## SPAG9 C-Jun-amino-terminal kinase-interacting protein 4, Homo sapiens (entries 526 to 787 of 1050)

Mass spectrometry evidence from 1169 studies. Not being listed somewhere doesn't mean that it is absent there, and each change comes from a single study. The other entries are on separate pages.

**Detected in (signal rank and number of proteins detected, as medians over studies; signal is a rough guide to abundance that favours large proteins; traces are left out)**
  MUTZ-3 cells: #1900 of 4200 (1 study)
  LS174T cells: #2000 of 4700 (2 studies, 1600 to 2400)
  low-grade serous ovarian carcinoma cell lines: #2200 of 5500 (1 study)
  platelets: #1700 of 3500 (4 studies, 1300 to 2400)
  A375R cells: #2200 of 5600 (1 study)
  liver metastasis: #2500 of 7000 (1 study)
  SQ20B cells: #1700 of 3200 (1 study)
  NBL-S cells: #1800 of 3900 (1 study)
  NCI-H23 cells: #2200 of 5400 (2 studies, 1500 to 2800)
  aortic valve: #1800 of 3800 (1 study)
  left ventricle: #2200 of 5600 (4 studies, 560 to 3000)
  T cells: #2000 of 4800 (4 studies, 1800 to 2500)
  NLF cells: #1800 of 3600 (1 study)
  iPSC-derived dopaminergic neurons: #2800 of 8800 (1 study)
  hippocampal graft (Homo sapiens with Mus musculus): #2600 of 7600 (1 study)
  IMR-32 cells: #1700 of 3200 (1 study)
  cytotrophoblast progenitor cells: #1600 of 2900 (1 study)
  anterior lens capsule: #2200 of 5500 (1 study)
  double-positive cells: #2300 of 5800 (1 study)
  HSMM-C3 cells: #1900 of 4100 (1 study)
  glioblastoma tumor: #1700 of 3100 (1 study)
  prostate cancer organoids: #2500 of 7100 (1 study)
  olfactory mucosa: #1700 of 3300 (1 study)
  HD-MB03 cells: #2000 of 4300 (2 studies, 1900 to 2100)
  HMEC-1 cells: #1800 of 3300 (1 study)
  HCT-15 cells: #2300 of 5900 (2 studies, 1900 to 2800)
  amnion: #1400 of 2100 (1 study)
  MEG-01 cells: #2600 of 7300 (2 studies, 2400 to 2800)
  liver: #2100 of 4900 (14 studies, middle half 1700 to 2700)
  KYSE-270 cells: #2800 of 8300 (1 study)
  thoracic aorta: #2500 of 6800 (1 study)
  MM.1S cells: #2300 of 5600 (8 studies, middle half 1900 to 2700)
  cerebral organoids: #2500 of 6500 (6 studies, 1700 to 2800)
  iPSC-derived cardiac cells: #2600 of 6800 (1 study)
  cerebellum: #1900 of 3700 (5 studies, 1000 to 2300)
  cardiac organoids: #2300 of 5200 (2 studies, 1800 to 2700)
  colon mucosa: #1900 of 3700 (4 studies, 1400 to 2200)
  blood outgrowth endothelial cells: #2900 of 8300 (1 study)
  hippocampus: #2000 of 4200 (3 studies, 1300 to 3100)
  brain endothelial cells: #2900 of 8500 (1 study)
  iPSC-derived neurons: #2600 of 6800 (6 studies, 1500 to 2900)
  LP-1 cells: #2800 of 8100 (1 study)
  substantia nigra: #2200 of 5000 (2 studies, 1600 to 2900)
  SeAx cells: #1900 of 3500 (1 study)
  mobilized peripheral blood CD34+ cells: #2900 of 8300 (1 study)
  A431 cells: #2800 of 7900 (3 studies, 2700 to 3600)
  BE(2)-C cells: #2300 of 5400 (2 studies)
  KM12 cells: #2400 of 5500 (2 studies, 1400 to 3300)
  induced pluripotent stem cells: #2800 of 7700 (14 studies, middle half 1900 to 3500)
  infrarenal aorta: #1500 of 2300 (1 study)
  pelvis bone marrow: #2400 of 5500 (1 study)
  tear fluid: #1800 of 3200 (2 studies, 1500 to 2100)
  astrocytes: #2200 of 4800 (2 studies, 1800 to 2600)
  ovarian carcinoma: #2100 of 4400 (1 study)
  urinary bladder: #2200 of 4600 (1 study)
  epidermis: #1600 of 2600 (1 study)
  internal thoracic artery endothelial cells: #1800 of 3000 (1 study)
  intermediate monocytes: #2100 of 4100 (1 study)
  parietal cortex: #2000 of 3700 (1 study)
  primary hepatocytes: #2400 of 5400 (2 studies)
  HGEK-16 gingival keratinocytes (Homo sapiens with Aggregatibacter aphrophilus with Aggregatibacter actinomycetemcomitans): #1900 of 3300 (1 study)
  colorectal tumor: #2300 of 5100 (4 studies, 1900 to 2900)
  NCI-H292 cells: #2500 of 6000 (1 study)
  iPSC-derived midbrain progenitor cells: #2700 of 6700 (1 study)
  pancreatic stroma: #2400 of 5300 (1 study)
  leukemic stem/progenitor cells: #2900 of 7800 (1 study)
  paraganglioma: #2000 of 3500 (1 study)
  NT2-D1 cells: #2300 of 4800 (1 study)
  visceral adipose tissue: #1700 of 2500 (1 study)
  patient-derived tumoroids: #2700 of 6600 (1 study)
  H9 embryonic stem cells: #2300 of 4600 (1 study)
  circulating osteoprogenitor cells: #1800 of 2900 (1 study)
  LUHMES cells: #2300 of 4700 (2 studies, 2000 to 2600)
  temporal artery: #2200 of 4200 (1 study)
  kidney organoids: #2000 of 3500 (1 study)
  Ishikawa cells: #2800 of 6800 (1 study)
  KGN cells: #2200 of 4100 (3 studies, 1100 to 2400)
  sonicate fluid: #1800 of 2700 (1 study)
  pheochromocytoma cells: #2000 of 3600 (1 study)
  germinal vesicle oocytes: #2600 of 6000 (1 study)
  alveolar type 2 epithelial cells: #1700 of 2600 (1 study)
  iPSC-derived endothelial cells: #2800 of 6700 (1 study)
  T2 cells: #2400 of 4700 (1 study)
  astrocytes (Homo sapiens with Severe acute respiratory syndrome coronavirus 2): #2600 of 5600 (1 study)
  WPMY-1 cells: #1900 of 3100 (1 study)
  honeycomb cyst airway: #2000 of 3500 (1 study)
  melanoma tumor: #1800 of 2700 (1 study)
  adipose-derived stem cells: #1900 of 3100 (1 study)
  neural stem cell spheroids: #1800 of 2600 (1 study)
  frontal lobe: #1900 of 3000 (1 study)
  iPSC-derived midbrain dopaminergic neurons: #2900 of 6800 (2 studies, 2400 to 3300)
  LGG275 astrocytoma cells: #2500 of 5300 (1 study)
  induced hepatocytes: #2700 of 5900 (1 study)
  HGEK-16 gingival keratinocytes: #1900 of 3100 (1 study)
  H1975 cells: #1900 of 3000 (1 study)
  mature monocyte-derived dendritic cells: #2200 of 3800 (1 study)
  epidermal keratinocytes: #2000 of 3400 (2 studies, 1900 to 2200)
  OPM-2 cells: #3200 of 8100 (1 study)
  hematopoietic stem cells: #2100 of 3500 (1 study)
  olfactory bulb: #2100 of 3300 (1 study)
  subcutaneous adipose tissue: #2500 of 4800 (2 studies, 2200 to 2700)
  endothelial colony forming cells: #3200 of 8300 (1 study)
  interventricular septum: #2600 of 5400 (1 study)
  jejunal enterocytes: #2800 of 6200 (1 study)
  colon cancer cells: #2800 of 6100 (1 study)
  memory T cells: #2700 of 5500 (1 study)
  skeletal muscle: #2400 of 4700 (3 studies, 2300 to 2800)
  left ventricle myocardium: #1900 of 2700 (1 study)
  DAOY cells: #2800 of 5900 (2 studies, 2300 to 3300)
  HGEK-16 gingival keratinocytes (Homo sapiens with Aggregatibacter aphrophilus): #2100 of 3300 (1 study)
  cardiac microtissue: #2100 of 3300 (1 study)
  AMO-1 cells: #2600 of 5300 (1 study)
  patient-derived glioblastoma cells: #2300 of 4100 (1 study)
  hepatocyte spheroids: #2200 of 3700 (1 study)
  astrocytes (Homo sapiens with Human immunodeficiency virus 1 with Severe acute respiratory syndrome coronavirus 2): #2700 of 5600 (1 study)
  telencephalic organoids: #2800 of 5900 (1 study)
  dentate gyrus: #2600 of 4900 (1 study)
  skin tumor: #3000 of 6500 (1 study)
  HGEK-16 gingival keratinocytes (Homo sapiens with Aggregatibacter actinomycetemcomitans): #2100 of 3300 (1 study)
  frontal cortex: #2700 of 5500 (2 studies, 2600 to 2900)
  stem cell-derived islets: #2500 of 4700 (1 study)
  NIH:OVCAR-3 cells: #2600 of 4900 (1 study)
  blood neutrophils: #2600 of 4800 (2 studies, 2100 to 3000)
  naive T cells: #2700 of 5400 (1 study)
  oral squamous cell carcinoma: #2500 of 4600 (1 study)
  femoral artery: #2300 of 3600 (1 study)
  OVSAHO cells: #2600 of 5000 (1 study)
  heart: #2500 of 4300 (2 studies, 2300 to 2700)
  2102Ep cells: #2100 of 3200 (1 study)
  HCC1937 cells: #2400 of 4100 (1 study)
  SK-N-BE(2)-C cells: #2600 of 4700 (1 study)
  brainstem organoids: #2100 of 3000 (1 study)
  myocardium: #2900 of 6000 (1 study)
  acute myeloid leukemia cells: #2500 of 4300 (1 study)
  tonsil: #2700 of 5000 (1 study)
  entorhinal cortex: #2700 of 4800 (1 study)
  occipital artery: #2500 of 4200 (1 study)
  C3A cells: #2300 of 3400 (1 study)
  N/TERT-1 keratinocytes: #3300 of 6900 (1 study)
  peripheral blood leukocytes: #2600 of 4100 (1 study)
  RH36 cells: #2600 of 4300 (1 study)
  CD4+CCR6+ T cells: #2800 of 5000 (1 study)
  OVCAR-3 cells: #3800 of 8700 (2 studies, 3100 to 4400)
  peripheral blood AML blasts: #3000 of 5500 (1 study)
  occipital cortex: #2500 of 3800 (1 study)
  KURAMOCHI cells: #2900 of 5100 (1 study)
  skull bone marrow: #2700 of 4300 (1 study)
  2-cell embryo: #3200 of 6100 (1 study)
  perirhinal cortex: #2900 of 4900 (1 study)
  MDA-MB-415 cells: #2600 of 4000 (1 study)
  jejunal mucosa: #3300 of 6400 (1 study)
  OV231 cells: #3500 of 7200 (1 study)
  neutrophils: #2900 of 5000 (1 study)
  high-grade glioma: #2800 of 4600 (1 study)
  endometrium: #2700 of 4000 (1 study)
  peripheral blood leukemia cells: #3200 of 5600 (3 studies, 3100 to 3200)
  hepatocytes: #2900 of 4500 (5 studies, 1800 to 3100)
  temporal cortex: #3200 of 5300 (1 study)
  IMR-90 cells: #3700 of 7500 (1 study)
  pluripotent stem cells: #3300 of 5600 (1 study)
  jejunal enteroids: #3600 of 6700 (1 study)
  iPSC-derived cardiomyocyte differentiation culture: #2900 of 4400 (1 study)
  CA1 region of hippocampus: #3200 of 5300 (1 study)
  JHOC-5 cells: #3100 of 5100 (1 study)
  brainstem: #2800 of 4000 (1 study)
  bronchoalveolar lavage fluid: #3100 of 4600 (1 study)
  BLM cells: #4000 of 7700 (1 study)
  PEO1 cells: #3700 of 6300 (1 study)
  bile duct: #3200 of 4600 (1 study)
  iPSC-derived cardiomyocytes: #3800 of 6200 (5 studies, 1400 to 4000)
  CD4+ CAR-T cells: #3500 of 5100 (1 study)
  SK-MEL-147 cells: #4700 of 8000 (1 study)

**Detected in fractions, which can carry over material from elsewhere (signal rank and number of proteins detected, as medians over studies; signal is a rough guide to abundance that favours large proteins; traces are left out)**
  fibroblasts, cytosol: #160 of 6100 (1 study)
  fibroblasts, cytosol (Homo sapiens with Murine respirovirus): #160 of 5900 (1 study)
  HEK293 cells, exported nanoparticle-condensate complexes: #150 of 2500 (1 study)
  MDA-MB-231 cells, sheddome supernatant: #160 of 2100 (1 study)
  MCF-7 cells, extracellular vesicles: #250 of 2000 (1 study)
  HBEC34-KT cells, culture medium: #470 of 5000 (1 study)
  PANC-1 cells, culture medium: #360 of 2800 (1 study)
  Huh7 cells, cytoplasm: #540 of 5700 (1 study)
  pancreatic cancer cell lines, culture medium: #470 of 4100 (1 study)
  cancer-associated fibroblasts, culture medium: #500 of 4100 (1 study)
  lung cancer cell lines, culture medium: #530 of 4100 (1 study)
  K562 cells, NP-40-soluble fraction: #600 of 5400 (1 study)
  colorectal cancer cell lines, culture medium: #530 of 4100 (1 study)
  HEK293 cells, culture medium: #420 of 2500 (1 study)
  HEK293 cells, cytosol: #530 of 3500 (1 study)
  H1975 cells, culture medium: #350 of 1200 (1 study)
  Expi293F cells, extracellular vesicles: #570 of 2900 (1 study)
  MHCCLM3 cells, extracellular vesicles: #420 of 1500 (1 study)
  JEG-3 cells, extracellular vesicles (Homo sapiens with Zika virus): #440 of 1600 (1 study)
  MIA PaCa-2 cells, soluble fraction: #500 of 2000 (1 study)
  fibroblasts, organelles (Homo sapiens with Murine respirovirus): #930 of 6700 (1 study)
  MDA-MB-231 cells, culture medium: #630 of 3000 (1 study)
  HEK293 cells, soluble fraction: #760 of 4300 (1 study)
  iPSC-derived astrocytes, culture medium: #670 of 3100 (1 study)
  JEG-3 cells, extracellular vesicles: #490 of 1600 (1 study)
  HEK293F cells, cytoplasm: #940 of 5700 (1 study)
  MIA PaCa-2 cells, culture medium: #650 of 2600 (2 studies, 610 to 680)
  SH-SY5Y cells, mitochondria: #690 of 3000 (1 study)
  fibroblasts, organelles: #1100 of 6700 (1 study)
  HEK293T cells, microsomes: #1100 of 6400 (1 study)
  A549 cells, late endosomes (Homo sapiens with Influenza A virus): #1200 of 7200 (1 study)
  hippocampus, lysis buffer extract: #960 of 4300 (1 study)
  K562 cells, lysosomes: #900 of 3700 (1 study)
  HCT116 cells, cytoplasm: #770 of 2700 (1 study)
  cerebral cortex, synaptoneurosomes: #1100 of 5400 (1 study)
  engineered vascular tissue, soluble extract: #1400 of 8100 (1 study)
  hippocampus, RIPA buffer extract: #1000 of 4200 (1 study)
  HEK293F cells, cytosol: #860 of 2900 (1 study)
  retina, RIPA buffer extract: #1200 of 4600 (1 study)
  MDA-MB-231 cells, cytosol: #1200 of 4200 (1 study)
  LS1034 cells, culture medium: #1400 of 5700 (1 study)
  LAPC-4 cells, extracellular vesicles: #1400 of 5600 (1 study)
  fibroblasts, nucleus (Homo sapiens with Murine respirovirus): #1600 of 6600 (1 study)
  A549 cells, early endosomes (Homo sapiens with Influenza A virus): #1800 of 7400 (1 study)
  fibroblasts, nucleus: #1700 of 6600 (1 study)
  metastatic melanoma tissue, extracellular vesicles: #1700 of 6000 (1 study)
  engineered vascular tissue, ECM-enriched extract (guanidine): #2200 of 7800 (1 study)

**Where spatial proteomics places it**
  cytosol: U2OS cells, Flp-In 293 cells, HEK293 cells, SGBS adipocytes, SGBS preadipocytes, THP-1 cells, HaCaT cells, iPSC-CMs, CFBE41o- cells, A549 cells

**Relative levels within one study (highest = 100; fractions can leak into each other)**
  pleura cancer cell lines 100, kidney cancer cell lines 86, thyroid cancer cells 85, skin cancer cell lines 68, down to bone cancer cell lines 36
  HCC1143 cells 100, HCC38 cells 95, MDA-MB-157 cells 82, HCC1419 cells 68, down to CAL-51 cells 49
  hepatic stellate cells 100, liver sinusoidal endothelial cells 85, Kupffer cells 17, hepatocytes 12
  foreskin fibroblasts 100, induced pluripotent stem cells 44, embryoid bodies 44
  Mono-Mac-6 cells 100, MM6 cells 84, MM1 cells 66, RS4;11 cells 57, down to HL-60 cells 28
  SK-MEL-1 cells 100, SK-MEL-3 cells 89, G-361 cells 65, SH-4 cells 58, down to RPMI-7951 cells 28
  ALL-SIL cells 100, TMD5 cells 75, SEM cells 74, P30-OHKUBO cells 74, down to DND-41 cells 31
  TT cells 100, COR-L24 cells 89, SU.86.86 cells 35, KYSE-270 cells 23
  HEK293T cells 100, SK-N-AS cells 91, CAL-33 cells 80, Jurkat cells 38
  vertebra 100, skull 90, pelvis 46
  SNU-387 cells 100, HLE cells 78, PLC/PRF/5 cells 68, HLF cells 62, down to HuH-1 cells 27
  SK-MEL-2 cells 100, LPS141 cells 82, MCF7 cells 79, NCI-H1975 cells 76, down to Jurkat cells 18
  MIA PaCa-2 cells 100, PANC-1 cells 67, AsPC-1 cells 58, SW1990 cells 56, down to Panc 10.05 cells 44
  HEK293 cells 100, GAMG cells 88, HepG2 cells 82, A549 cells 66, down to RKO cells 16
  SNU-387 cells 100, HLE cells 80, PLC/PRF/5 cells 68, HLF cells 63, down to HuH-1 cells 27
  NCI-H1975 cells culture medium 100, NCI-H23 cells culture medium 73, NCI-H1437 cells culture medium 33
  PANC-1 cells 100, PANC-1 and stellate cell co-culture 78, pancreatic stellate cells 31
  PANC-1 cells 100, PANC-1 and stellate cell co-culture 83, pancreatic stellate cells 45
  SK-OV-3 cells 100, IGROV1 cells 74, CaOV3 cells 72, ES-2 cells 71, down to JHOC-5 cells 27
  K562 cells 100, NOMO-1 cells 91, MOLM-16 cells 42
  fractions of HEK293T cells: whole 100, microsomes 50, SEC61b-positive ER membrane vesicles 34

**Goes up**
  PeS-9 (4 µM, 48 h) vs DMSO vehicle [human 22Rv1 prostate cancer cells]: 1.6x (n=3)
  dBET6-resistant vs parental [human A1847 ovarian cancer cells]: 2.5x (n=4)
  thalidomide-degrader-resistant vs parental [human A1847 ovarian cancer cells]: 2x (n=4)
  EBV infection (7 days) vs uninfected [primary B cells isolated from human peripheral blood and cultured]: 1.3x (n=3)
  EBV infection (14 days) vs uninfected [primary B cells isolated from human peripheral blood and cultured]: 1.3x (n=3)
  EBV infection (28 days) vs uninfected [primary B cells isolated from human peripheral blood and cultured]: 1.4x (n=3)
  24 h after induction vs uninduced, both DMSO vehicle [chromatin fraction of human BLaER1 cells]: 1.7x (n=3)
  SARS-CoV-2 infection (24 h) vs mock [human Calu-3 cells]: 1.7x (n=3)
  day 43 vs day 0 of differentiation [human cerebral organoids derived from stem cells]: 1.4x (n=4)
  day 70 vs day 0 of differentiation [human cerebral organoids derived from stem cells]: 1.5x (n=4)
  day 120 vs day 0 of differentiation [human cerebral organoids derived from stem cells]: 1.4x (n=4)
  differentiated cells vs stem cells [differentiated epithelial cells of human colon organoids grown in vitro vs stem cells of human colon organoids grown in vitro]: 2.2x (n=3)
  leader vs follower subpopulation [conditioned medium of human H1299 leader subpopulation cells vs conditioned medium of human H1299 follower subpopulation cells]: 1.9x (n=4)
  5 µM FRB44 vs untreated [patient-derived GNS166 glioma stem cells cultured as adherent neural stem cell cultures]: 2x (n=4)
  5 µM FRB56 vs untreated [patient-derived GNS166 glioma stem cells cultured as adherent neural stem cell cultures]: 2.2x (n=4)
  gefitinib-resistant HCC827/GR vs parental HCC827 [human HCC827 lung adenocarcinoma cells]: 1.5x (n=3)
  TSPAN3 overexpression vs CD63 overexpression [extracellular vesicles from human HEK-293T cells]: 2.2x (n=3)
  elesclomol with CuCl2 vs vehicle (DMSO) [human HT-1080 fibrosarcoma cells]: 1.4x (n=3)
  25 µM mitragynine (24 h) vs DMSO vehicle [human HT-29 colorectal adenocarcinoma cells]: 2x (n=5)
  induced hepatocytes vs iPSCs, both control [induced hepatocytes differentiated from human iPSCs in culture vs human induced pluripotent stem cells]: 2.2x (n=5)
  Ngn2-induced neurons (18 days) vs hiPSCs [human hiPSC-derived Ngn2-induced neurons vs human hiPSCs]: 2.2x (n=2)